Title: h2az2b (Histone H2A), Danio rerio [Q0Z946]

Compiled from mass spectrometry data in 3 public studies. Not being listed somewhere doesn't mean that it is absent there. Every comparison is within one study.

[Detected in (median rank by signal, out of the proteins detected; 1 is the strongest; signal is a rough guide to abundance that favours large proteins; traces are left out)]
- larva	no. 130 of 6000 (1 study)
- embryo	no. 580 of 1500 (1 study)
- eye	no. 910 of 2700 (1 study)